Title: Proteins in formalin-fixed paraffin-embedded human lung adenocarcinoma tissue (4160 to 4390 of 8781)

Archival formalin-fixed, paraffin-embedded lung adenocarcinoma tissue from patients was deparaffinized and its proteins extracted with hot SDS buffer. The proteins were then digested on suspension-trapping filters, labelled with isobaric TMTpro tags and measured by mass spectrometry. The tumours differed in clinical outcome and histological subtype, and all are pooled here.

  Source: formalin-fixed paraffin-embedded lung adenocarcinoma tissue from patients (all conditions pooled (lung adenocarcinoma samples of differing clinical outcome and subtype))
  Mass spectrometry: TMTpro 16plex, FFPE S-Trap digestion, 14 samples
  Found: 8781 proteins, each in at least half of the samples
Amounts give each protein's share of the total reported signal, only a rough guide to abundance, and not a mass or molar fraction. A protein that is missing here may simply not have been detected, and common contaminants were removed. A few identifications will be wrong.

rank,gene_name,protein_name,amount (ppm),seen_in
4160,SNAPIN,SNARE-associated protein Snapin,28,14/14
4161,EDIL3,EGF-like repeat and discoidin I-like domain-containing protein 3,28,14/14
4162,BLOC1S1,Biogenesis of lysosome-related organelles complex 1 subunit 1,28,14/14
4163,DMXL2,DmX-like protein 2,28,14/14
4164,VSTM2L,V-set and transmembrane domain-containing protein 2-like protein,28,14/14
4165,REL,Proto-oncogene c-Rel,28,14/14
4166,RPL26,Large ribosomal subunit protein uL24,28,14/14
4167,OVCA2,Esterase OVCA2,28,14/14
4168,EMC10,ER membrane protein complex subunit 10,28,14/14
4169,ASCC2,Activating signal cointegrator 1 complex subunit 2,28,14/14
4170,LRRC41,Leucine-rich repeat-containing protein 41,28,14/14
4171,LRRC1,Leucine-rich repeat-containing protein 1,28,14/14
4172,TP53I11,Tumor protein p53-inducible protein 11,28,14/14
4173,CDH13,Cadherin-13,28,14/14
4174,DYNLL1,"Dynein light chain 1, cytoplasmic",28,14/14
4175,MARS2,"Methionine--tRNA ligase, mitochondrial",28,14/14
4176,ENOSF1,Mitochondrial enolase superfamily member 1,28,14/14
4177,CPQ,Carboxypeptidase Q,28,14/14
4178,TAF4,Transcription initiation factor TFIID subunit 4,28,14/14
4179,SEPTIN3,Neuronal-specific septin-3,28,14/14
4180,CLDN11,Claudin-11,28,14/14
4181,HSDL1,Inactive hydroxysteroid dehydrogenase-like protein 1,28,14/14
4182,ELMO3,Engulfment and cell motility protein 3,28,14/14
4183,SIRT1,NAD-dependent protein deacetylase sirtuin-1,27,14/14
4184,SV2A,Synaptic vesicle glycoprotein 2A,27,14/14
4185,NXN,Nucleoredoxin,27,14/14
4186,FIS1,Mitochondrial fission 1 protein,27,14/14
4187,HOOK1,Protein Hook homolog 1,27,14/14
4188,MTIF2,"Translation initiation factor IF-2, mitochondrial",27,14/14
4189,ACTR1B,Beta-centractin,27,14/14
4190,WDR4,tRNA (guanine-N(7)-)-methyltransferase non-catalytic subunit WDR4,27,14/14
4191,BSPRY,B box and SPRY domain-containing protein,27,14/14
4192,ADD2,Beta-adducin,27,14/14
4193,SPAG7,Sperm-associated antigen 7,27,14/14
4194,SYNPO2,Synaptopodin-2,27,14/14
4195,GBP5,Guanylate-binding protein 5,27,14/14
4196,THNSL1,Threonine synthase-like 1,27,14/14
4197,PRORP,Mitochondrial ribonuclease P catalytic subunit,27,14/14
4198,MOB4,MOB-like protein phocein,27,14/14
4199,LYAR,Cell growth-regulating nucleolar protein,27,14/14
4200,UQCR10,Cytochrome b-c1 complex subunit 9,27,14/14
4201,TLR2,Toll-like receptor 2,27,14/14
4202,RTKN,Rhotekin,27,14/14
4203,INPP4B,Inositol polyphosphate 4-phosphatase type II,27,14/14
4204,CDK6,Cyclin-dependent kinase 6,27,14/14
4205,RB1,Retinoblastoma-associated protein,27,14/14
4206,SH2D4A,SH2 domain-containing protein 4A,27,14/14
4207,HLA-E,"HLA class I histocompatibility antigen, alpha chain E",27,14/14
4208,P4HA1,Prolyl 4-hydroxylase subunit alpha-1,27,14/14
4209,PCSK1,Neuroendocrine convertase 1,27,14/14
4210,NOC4L,Nucleolar complex protein 4 homolog,27,14/14
4211,CHD8,Chromodomain-helicase-DNA-binding protein 8,27,14/14
4212,UTP25,U3 small nucleolar RNA-associated protein 25 homolog,27,14/14
4213,RING1,E3 ubiquitin-protein ligase RING1,27,14/14
4214,COQ5,"2-methoxy-6-polyprenyl-1,4-benzoquinol methylase, mitochondrial",27,14/14
4215,CHKB,Choline/ethanolamine kinase,27,14/14
4216,NEK7,Serine/threonine-protein kinase Nek7,27,14/14
4217,ARFIP1,Arfaptin-1,27,14/14
4218,NDUFB8,"NADH dehydrogenase [ubiquinone] 1 beta subcomplex subunit 8, mitochondrial",27,14/14
4219,SHFL,Shiftless antiviral inhibitor of ribosomal frameshifting protein,27,14/14
4220,SMG8,Nonsense-mediated mRNA decay factor SMG8,27,14/14
4221,DEF6,Differentially expressed in FDCP 6 homolog,27,14/14
4222,CWF19L1,CWF19-like protein 1,27,14/14
4223,CLN5,Bis(monoacylglycero)phosphate synthase CLN5,27,14/14
4224,RBM5,RNA-binding protein 5,27,14/14
4225,LSM12,Protein LSM12,27,14/14
4226,GGPS1,Geranylgeranyl pyrophosphate synthase,27,14/14
4227,SGSM3,Small G protein signaling modulator 3,27,14/14
4228,SMG9,Nonsense-mediated mRNA decay factor SMG9,27,14/14
4229,SPECC1L,Cytospin-A,27,14/14
4230,MRTFB,Myocardin-related transcription factor B,27,14/14
4231,EXOSC9,Exosome complex component RRP45,27,14/14
4232,RBM15B,Putative RNA-binding protein 15B,27,14/14
4233,KAT7,Histone acetyltransferase KAT7,27,14/14
4234,MPP7,MAGUK p55 subfamily member 7,27,14/14
4235,PBLD,Phenazine biosynthesis-like domain-containing protein,27,14/14
4236,SCO2,"Protein SCO2 homolog, mitochondrial",27,14/14
4237,MDK,Midkine,27,14/14
4238,CTSE,Cathepsin E,27,14/14
4239,FMO5,Flavin-containing monooxygenase 5,27,14/14
4240,NVL,Nuclear valosin-containing protein-like,27,14/14
4241,AGAP3,"Arf-GAP with GTPase, ANK repeat and PH domain-containing protein 3",27,14/14
4242,NECAP1,Adaptin ear-binding coat-associated protein 1,27,14/14
4243,TIMM10,Mitochondrial import inner membrane translocase subunit Tim10,27,14/14
4244,ACAD10,Acyl-CoA dehydrogenase family member 10,27,14/14
4245,NDUFAF4,NADH dehydrogenase [ubiquinone] 1 alpha subcomplex assembly factor 4,27,14/14
4246,IGHV1-69,Immunoglobulin heavy variable 1-69,27,14/14
4247,SFSWAP,"Splicing factor, suppressor of white-apricot homolog",27,14/14
4248,FUT3,3-galactosyl-N-acetylglucosaminide 4-alpha-L-fucosyltransferase FUT3,27,14/14
4249,BRAT1,Integrator complex assembly factor BRAT1,27,14/14
4250,RFX5,DNA-binding protein RFX5,27,14/14
4251,CDK4,Cyclin-dependent kinase 4,27,14/14
4252,HINT3,Adenosine 5'-monophosphoramidase HINT3,27,14/14
4253,AP5Z1,AP-5 complex subunit zeta-1,27,14/14
4254,TRPV2,Transient receptor potential cation channel subfamily V member 2,27,14/14
4255,SERPINA6,Corticosteroid-binding globulin,27,14/14
4256,CYFIP1,Cytoplasmic FMR1-interacting protein 1,27,14/14
4257,NRF1,Nuclear respiratory factor 1,27,14/14
4258,CALB1,Calbindin,27,14/14
4259,DR1,Protein Dr1,27,14/14
4260,LBP,Lipopolysaccharide-binding protein,27,14/14
4261,ALG2,"Alpha-1,3/1,6-mannosyltransferase ALG2",27,14/14
4262,IRF4,Interferon regulatory factor 4,26,14/14
4263,PFDN4,Prefoldin subunit 4,26,14/14
4264,TTC4,Tetratricopeptide repeat protein 4,26,14/14
4265,CLSTN1,Calsyntenin-1,26,14/14
4266,DDX51,ATP-dependent RNA helicase DDX51,26,14/14
4267,ENPEP,Glutamyl aminopeptidase,26,14/14
4268,OS9,Protein OS-9,26,14/14
4269,POLR1G,DNA-directed RNA polymerase I subunit RPA34,26,14/14
4270,INTS5,Integrator complex subunit 5,26,14/14
4271,ZCCHC8,Zinc finger CCHC domain-containing protein 8,26,14/14
4272,IRF9,Interferon regulatory factor 9,26,14/14
4273,EARS2,"Nondiscriminating glutamyl-tRNA synthetase EARS2, mitochondrial",26,14/14
4274,RNASEH2C,Ribonuclease H2 subunit C,26,14/14
4275,UBE2H,Ubiquitin-conjugating enzyme E2 H,26,14/14
4276,APOC3,Apolipoprotein C-III,26,14/14
4277,PSTPIP1,Proline-serine-threonine phosphatase-interacting protein 1,26,14/14
4278,SNX7,Sorting nexin-7,26,14/14
4279,EDEM3,ER degradation-enhancing alpha-mannosidase-like protein 3,26,14/14
4280,MTMR1,Phosphatidylinositol-3-phosphate phosphatase MTMR1,26,14/14
4281,PAK1IP1,p21-activated protein kinase-interacting protein 1,26,14/14
4282,ATRN,Attractin,26,14/14
4283,MAEA,E3 ubiquitin-protein transferase MAEA,26,14/14
4284,SLC25A21,Mitochondrial 2-oxodicarboxylate carrier,26,14/14
4285,LFNG,"Beta-1,3-N-acetylglucosaminyltransferase lunatic fringe",26,14/14
4286,KAT8,Histone acetyltransferase KAT8,26,14/14
4287,DDC,Aromatic-L-amino-acid decarboxylase,26,10/14
4288,HACD2,Very-long-chain (3R)-3-hydroxyacyl-CoA dehydratase 2,26,14/14
4289,PACSIN1,Protein kinase C and casein kinase substrate in neurons protein 1,26,14/14
4290,CIAO3,Cytosolic iron-sulfur assembly component 3,26,14/14
4291,TIMM13,Mitochondrial import inner membrane translocase subunit Tim13,26,14/14
4292,ANO6,Anoctamin-6,26,14/14
4293,CDC42EP4,Cdc42 effector protein 4,26,14/14
4294,IGHV5-10-1,Immunoglobulin heavy variable 5-10-1,26,14/14
4295,CBL,E3 ubiquitin-protein ligase CBL,26,14/14
4296,CIR1,Corepressor interacting with RBPJ 1,26,14/14
4297,GSTZ1,Maleylacetoacetate isomerase,26,14/14
4298,IGLL1,Immunoglobulin lambda-like polypeptide 1,26,14/14
4299,NCAM2,Neural cell adhesion molecule 2,26,14/14
4300,MARK3,MAP/microtubule affinity-regulating kinase 3,26,14/14
4301,PHKA1,"Phosphorylase b kinase regulatory subunit alpha, skeletal muscle isoform",26,14/14
4302,SIPA1L1,Signal-induced proliferation-associated 1-like protein 1,26,14/14
4303,TFCP2,Alpha-globin transcription factor CP2,26,14/14
4304,LPL,Lipoprotein lipase,26,14/14
4305,MRPL55,Large ribosomal subunit protein mL55,26,14/14
4306,PHC2,Polyhomeotic-like protein 2,26,14/14
4307,CDC16,Cell division cycle protein 16 homolog,26,14/14
4308,GGA2,ADP-ribosylation factor-binding protein GGA2,26,14/14
4309,YOD1,Ubiquitin thioesterase OTU1,26,14/14
4310,GPC6,Glypican-6,26,14/14
4311,PLP2,Proteolipid protein 2,26,14/14
4312,INTS8,Integrator complex subunit 8,26,14/14
4313,NUDT2,Bis(5'-nucleosyl)-tetraphosphatase [asymmetrical],26,14/14
4314,VNN2,Pantetheine hydrolase VNN2,26,14/14
4315,PSMF1,Proteasome inhibitor PI31 subunit,26,14/14
4316,PDGFRB,Platelet-derived growth factor receptor beta,26,14/14
4317,MOB3A,MOB kinase activator 3A,26,14/14
4318,TUBB2B,Tubulin beta-2B chain,26,14/14
4319,GPC3,Glypican-3,26,14/14
4320,PLXDC2,Plexin domain-containing protein 2,26,14/14
4321,MINK1,Misshapen-like kinase 1,26,14/14
4322,THOC5,THO complex subunit 5,26,14/14
4323,SHPK,Sedoheptulokinase,26,14/14
4324,MAPK4,Mitogen-activated protein kinase 4,26,14/14
4325,MYD88,Myeloid differentiation primary response protein MyD88,26,14/14
4326,FAM3B,Protein FAM3B,26,14/14
4327,FGL2,Fibroleukin,26,14/14
4328,PPP4R2,Serine/threonine-protein phosphatase 4 regulatory subunit 2,26,14/14
4329,INTS11,Integrator complex subunit 11,25,14/14
4330,GRAMD4,GRAM domain-containing protein 4,25,14/14
4331,ACIN1,Apoptotic chromatin condensation inducer in the nucleus,25,14/14
4332,SLC39A7,Zinc transporter SLC39A7,25,14/14
4333,ABCB10,"ATP-binding cassette sub-family B member 10, mitochondrial",25,14/14
4334,METTL16,RNA N(6)-adenosine-methyltransferase METTL16,25,14/14
4335,MGAM,Maltase-glucoamylase,25,14/14
4336,CEACAM1,Cell adhesion molecule CEACAM1,25,14/14
4337,RABGEF1,Rab5 GDP/GTP exchange factor,25,14/14
4338,BET1L,BET1-like protein,25,14/14
4339,DNAJB4,DnaJ homolog subfamily B member 4,25,14/14
4340,MKI67,Proliferation marker protein Ki-67,25,14/14
4341,VARS2,"Valine--tRNA ligase, mitochondrial",25,14/14
4342,SDF2,Stromal cell-derived factor 2,25,14/14
4343,RPE,Ribulose-phosphate 3-epimerase,25,14/14
4344,MYCBP,c-Myc-binding protein,25,14/14
4345,ARL6IP1,ADP-ribosylation factor-like protein 6-interacting protein 1,25,14/14
4346,NGLY1,Peptide-N(4)-(N-acetyl-beta-glucosaminyl)asparagine amidase,25,14/14
4347,RUNX1,Runt-related transcription factor 1,25,14/14
4348,RAMAC,RNA guanine-N7 methyltransferase activating subunit,25,14/14
4349,NOC3L,Nucleolar complex protein 3 homolog,25,14/14
4350,EIF4G1,Eukaryotic translation initiation factor 4 gamma 1,25,14/14
4351,DDX20,Probable ATP-dependent RNA helicase DDX20,25,14/14
4352,MRPL50,Large ribosomal subunit protein mL50,25,14/14
4353,CNNM3,Metal transporter CNNM3,25,14/14
4354,NRM,Nurim,25,14/14
4355,CAP1,Adenylyl cyclase-associated protein 1,25,14/14
4356,WDR48,WD repeat-containing protein 48,25,14/14
4357,IGHV3-74,Immunoglobulin heavy variable 3-74,25,14/14
4358,FBXO3,F-box only protein 3,25,14/14
4359,CEBPB,CCAAT/enhancer-binding protein beta,25,14/14
4360,ERLIN1,Erlin-1,25,14/14
4361,ERC1,ELKS/Rab6-interacting/CAST family member 1,25,14/14
4362,PDE4D,"3',5'-cyclic-AMP phosphodiesterase 4D",25,14/14
4363,EFHD1,EF-hand domain-containing protein D1,25,14/14
4364,HIF1AN,Hypoxia-inducible factor 1-alpha inhibitor,25,14/14
4365,TMEM63B,Mechanosensitive cation channel TMEM63B,25,14/14
4366,HMG20A,High mobility group protein 20A,25,14/14
4367,MAU2,MAU2 chromatid cohesion factor homolog,25,14/14
4368,PTPRK,Receptor-type tyrosine-protein phosphatase kappa,25,14/14
4369,RABGGTB,Geranylgeranyl transferase type-2 subunit beta,25,14/14
4370,TBC1D10B,TBC1 domain family member 10B,25,14/14
4371,RBMS1,"RNA-binding motif, single-stranded-interacting protein 1",25,14/14
4372,SDR16C5,Epidermal retinol dehydrogenase 2,25,14/14
4373,TMX4,Thioredoxin-related transmembrane protein 4,25,14/14
4374,SRPX2,Sushi repeat-containing protein SRPX2,25,14/14
4375,BLOC1S3,Biogenesis of lysosome-related organelles complex 1 subunit 3,25,14/14
4376,MDP1,Magnesium-dependent phosphatase 1,25,14/14
4377,EIF4E2,Eukaryotic translation initiation factor 4E type 2,25,14/14
4378,TMEM209,Transmembrane protein 209,25,14/14
4379,PDGFRL,Platelet-derived growth factor receptor-like protein,25,14/14
4380,TMED3,Transmembrane emp24 domain-containing protein 3,25,14/14
4381,METTL14,N(6)-adenosine-methyltransferase non-catalytic subunit METTL14,25,14/14
4382,CDK13,Cyclin-dependent kinase 13,25,14/14
4383,YBX3,Y-box-binding protein 3,25,14/14
4384,RBPJ,Recombining binding protein suppressor of hairless,25,14/14
4385,MCM3AP,Germinal-center associated nuclear protein,25,14/14
4386,CCDC25,Coiled-coil domain-containing protein 25,25,14/14
4387,SIRT5,"NAD-dependent protein deacylase sirtuin-5, mitochondrial",25,14/14
4388,AGER,Advanced glycosylation end product-specific receptor,25,14/14
4389,MAP3K7,Mitogen-activated protein kinase kinase kinase 7,25,14/14
4390,CFDP1,Craniofacial development protein 1,25,14/14